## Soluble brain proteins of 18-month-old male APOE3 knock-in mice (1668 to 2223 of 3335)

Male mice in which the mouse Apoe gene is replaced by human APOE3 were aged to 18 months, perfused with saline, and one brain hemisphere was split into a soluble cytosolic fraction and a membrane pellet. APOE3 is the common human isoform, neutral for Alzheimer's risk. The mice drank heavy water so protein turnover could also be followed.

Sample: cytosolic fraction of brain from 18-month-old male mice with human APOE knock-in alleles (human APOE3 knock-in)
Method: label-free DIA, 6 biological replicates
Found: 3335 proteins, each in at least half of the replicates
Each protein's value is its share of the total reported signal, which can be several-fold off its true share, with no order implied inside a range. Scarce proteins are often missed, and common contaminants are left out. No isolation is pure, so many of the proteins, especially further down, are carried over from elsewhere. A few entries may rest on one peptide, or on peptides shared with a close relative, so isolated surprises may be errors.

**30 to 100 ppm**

Aarsd1
Abhd16a
Abhd6
Ablim2
Abraxas2
Acad9
Acadsb
Acbd6
Ace
Acot11
Acox1
Acss1
Actn1
Adam23
Add3
Adgrl1
Adprs
Agap2
Agfg1
Aip
Ak2
Akap12
Akap5
Akt1
Akt1s1
Akt3
Aldh1a2
Aldh3a2
Amdhd2
Ankrd13d
Anks1b
Anp32b
Anxa2
Ap3m1
Ap3s1
Apbb1
Apip
Apoe
App
Appl2
Arf4
Arfip2
Arhgap32
Arhgap44
Arhgef10
Arih1
Ark2n
Armc6
Armc8
Arpin
Arsa
Arsb
Asah1
Aspscr1
Ate1
Atg7
Atl2
Atp12a
Atp5f1c
Atp5mf
Atp5pb
Atp5pd
Atp6v1g2
Atp9a
Avl9
Bag5
Bcas1
Bcas3
Bckdha
Bola1
Brsk1
Btbd17
Btf3
Btf3l4
Bub3
Ca1
Cacna2d2
Cacna2d3
Cad
Calu
Camkk1
Camkk2
Capg
Capn1
Capza1
Carm1
Cask
Cat
Cbs
Ccdc6
Ccny
Cd200
Cda
Cdc42bpb
Cdk14
Cep170
Cep170b
Cfap36
Chkb
Chl1
Chm
Chn2
Cirbp
Clic4
Clip1
Clns1a
Clu
Clybl
Cnn3
Cnot1
Cntfr
Cntn2
Commd1
Commd3
Cope
Cox5a
Cpne4
Cpt1c
Cpt2
Crtc1
Cryzl1
Csde1
Csnk1d
Ctnna2
Ctnnb1
Ctps1
Cul4a
Cul4b
Cyp46a1
Czib
Dazap1
Dcaf7
Dclk2
Dcxr
Ddi2
Ddx3y
Ddx42
Dgke
Dgkg
Dgki
Dgkq
Dhdh
Dip2a
Dmd
Dnaja1
Dnajb1
Dock3
Dpp7
Dpys
Dst
Dtna
Ech1
Eci2
Efl1
Efr3b
Eif1ax
Eif2a
Eif2b4
Eif2s3x
Eif3d
Eif3g
Eif3k
Eif4e
Elavl3
Elmo2
Eloc
Elp1
Elp3
Emc7
Entpd2
Epb41
Erp44
Ethe1
Faah
Fahd1
Fam114a2
FAM120A
Fam241b
Farp1
Fbxo7
Fcsk
Fdxr
Fgf12
Fis1
Fkbp8
Flot1
Fn3k
Fntb
Fsd1l
Fxr1
Fxyd6
Fxyd7
G3bp1
Gabarapl2
Gabrb1
Gabrb2
Gdpd1
Get4
Gfpt1
Ggct
Ggps1
Gh1
Gk
Glb1
Glg1
Gnai3
Golt1b
Gpcpd1
Gpd2
Gpsm1
Gpt
Gria1
Gripap1
Gstm7
Gtpbp1
Guk1
Gyg1
H1-2
Haghl
Hbb-b2
Hcfc1
Hcn2
Hdac6
Hdhd3
Hdlbp
Herc4
Hexa
Hid1
Hmgb3
Hnrnpa3
Hnrnpc
Hnrnpf
Hnrnph2
Hnrnpl
Hnrnpm
Hnrnpul1
Homer1
Homer3
Hook3
Hpx
Hsd11b1
Hsdl2
Hycc2
Iah1
Iars2
Ilk
Ilvbl
Impact
Inf2
Inpp5j
Ipo4
Ipo9
Irf2bp1
Itfg1
Itm2c
Itpa
Itsn1
Itsn2
Katnal1
Katnb1
Kcnc3
Kcnip4
Kctd16
Kgd4
Kif3b
Kifap3
Klc4
Ktn1
Kyat1
Kyat3
L1cam
Lamp2
Lin7c
Lman1
Lmod3
Lnpep
Lnpk
Lpgat1
Lrpprc
Lrrc57
Ly6h
M6pr
Macrod1
Mag
Magi1
Maoa
Map2k6
Map7
Map7d2
Mapk8
Mark1
Mark2
Mboat7
Mccc1
Mccc2
Me2
Mgll
Mlec
Mms19
Mocs3
Mon2
Mpp3
Msi2
Msra
Msrb2
Mtch2
Mtdh
Mtor
Mug1
Myh14
Myo6
Naga
Ncln
Ncs1
Ndufs2
Ndufs3
Ndufs8
Nedd4
Nedd4l
Nlgn2
Nlgn3
Nmt2
Nomo1
Nono
Nova1
Npl
Nploc4
Nptxr
Nqo2
Nrbp1
Nrdc
Nrxn1
Nt5c2
Nt5c3a
Numb
Ocrl
Osbp
Oscp1
P01864, Ig gamma-2A chain C region secreted form
Pak5
Pak6
Pam
Pank4
Papss1
Parva
Pbp2
Pcbd1
Pck2
Pcyox1l
Pdcd5
Pde10a
Pdk2
Pdk3
Pdpk1
Pgrmc2
Phb1
Phb2
Phkb
Phldb1
Phospho1
Pi4ka
Pitpnb
Pitpnc1
Pitpnm2
Pkia
Plaa
Plcd1
Plch2
Plcl1
Plcl2
Plk1
Plppr4
Pls1
Plxna4
Pmm2
Pmpca
Pnck
Pon2
Ppih
Ppil1
Ppm1g
Ppp1r2
Ppp2r2d
Ppp2r5a
Ppp6c
Ppp6r2
Ppp6r3
Pptc7
Prpf19
Prrc2a
Prrc2c
Prune2
Psme2
Psmf1
Psmg1
Pspc1
Pten
Ptgds
Ptgr3
Ptk2
Puf60
QNG1
Rab12
Rab21
Rab31
Rab39b
Rab44
Rab4a
Rab9a
Rabep1
Rac3
Rad23a
Ralgapb
Rangap1
Rap2a
Rbm14
Rbmxl1
Rcan1
Rdh11
Reep2
Reps2
Rgs7
Rhob
Rims3
Rpl30
Rpl3l
Rragc
Rsu1
RtcA
Rundc3a
Rwdd1
S100a13
S1pr1
Sar1b
Sarnp
Sart3
Scai
Scn2a
Scn2b
Scyl2
Sdcbp
Sec13
Sec23ip
Sez6l2
Sf3b3
Sfpq
Sfxn3
Sgsm1
Sh3gl3
Skic2
Slc12a2
Slc17a6
Slc27a1
Slc27a4
Slc44a1
Slc4a10
Slc4a5
Slc8a1
Slc9a1
Snrpd1
Snx17
Snx30
Snx5
Spart
Sptb
Srcin1
Srgap3
Srpk2
Srpra
Ssr1
Ssr4
Stard10
Stim1
Stk24
Stk38l
Strn4
Stx16
Stx6
Stxbp5l
Sub1
Suclg2
Surf4
Synpo
Synpr
Syt7
Tango2
Tbcc
Tbcd
Tbce
Tceal5
Tcp11l1
Tfrc
Tial1
Timm44
Tkfc
Tm9sf2
Tmed10
Tmed2
Tmem35a
Tmx1
Tmx3
Tnik
Tnks1bp1
Tnpo3
Tomm70
Tpmt
Tprg1l
Trappc1
Trappc11
Trappc2
Trappc9
Trio
Trmt112
Trnt1
Tsc2
Tsg101
Tspan7
Ttc7b
Ttpal
Tubg1
U2af2
Uba2
Uba5
Uba6
Ube2z
Ube4b
Ublcp1
Ubqln4
Ubr4
Ufc1
Umps
Unc13a
Usp10
Usp12
Usp15
Usp24
Usp4
Vbp1
Vcpip1
Vipas39
Vps13c
Vps16
Vps33b
Vps4a
Vta1
Washc4
Wdr44
Wdr45
Wdr48
Wdr5
Wdr77
Wfs1
Wnk2
Ybx1
Zfyve1
Zyx